# Escherichia coli ccmH, Cytochrome c-type biogenesis protein CcmH

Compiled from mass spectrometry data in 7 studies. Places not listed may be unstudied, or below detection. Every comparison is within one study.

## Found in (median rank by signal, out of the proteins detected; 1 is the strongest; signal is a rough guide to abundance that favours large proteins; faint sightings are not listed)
* cultured cells: rank 1200 of 2500 (4 studies, 700 to 1900)
* cultured cells (Escherichia coli with Escherichia virus T7): rank 1600 of 2700 (1 study)

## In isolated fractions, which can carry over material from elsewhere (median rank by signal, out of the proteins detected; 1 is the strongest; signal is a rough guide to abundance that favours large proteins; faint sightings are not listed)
* cultured cells, membrane vesicles, gradient fraction 5: rank 460 of 2000 (1 study)
* cultured cells, membrane vesicles, gradient fraction 4: rank 470 of 2000 (1 study)
* cultured cells, membrane vesicles, gradient fraction 3: rank 440 of 1600 (1 study)
* cultured cells, membrane vesicles, gradient fraction 6: rank 530 of 2000 (1 study)

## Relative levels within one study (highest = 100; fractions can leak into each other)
* fractions of cultured cells: membrane vesicles, gradient fraction 4 100, membrane vesicles, gradient fraction 5 95, membrane vesicles, gradient fraction 3 89, membrane vesicles, gradient fraction 6 79, down to membrane vesicles 43

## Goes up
* nitroxoline-resistant mutant M7 vs wild type — Escherichia coli ATCC 25922 grown to early stationary phase in Mueller-Hinton broth — 1.8× (n=4)

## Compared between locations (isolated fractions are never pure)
* Tris/Triton X-100-soluble fraction vs Tris-soluble fraction — Escherichia coli K-12 MG1655 cells grown in LB to early stationary phase — quantified only in Triton-soluble (n=3)
* Tris/SDS-soluble fraction vs Tris-soluble fraction — Escherichia coli K-12 MG1655 cells grown in LB to early stationary phase — quantified only in SDS-soluble (n=3)